**CNAG_03920 Isocitrate dehydrogenase, Cryptococcus neoformans [J9VP27]**

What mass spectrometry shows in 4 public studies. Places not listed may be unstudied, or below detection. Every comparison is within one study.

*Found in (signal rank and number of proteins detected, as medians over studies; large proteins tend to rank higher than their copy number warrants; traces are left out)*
- cultured cells	rank 290 of 2700 (3 studies, 260 to 540)

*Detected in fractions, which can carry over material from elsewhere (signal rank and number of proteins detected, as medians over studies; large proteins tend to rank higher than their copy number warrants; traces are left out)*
- cultured cells, cytoplasm	rank 240 of 820 (1 study)

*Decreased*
- Cryptococcus neoformans KN99 cells; DMEM at 37°C and 5% CO2 vs YPD at 30°C, wild type: 2.3× (n=4)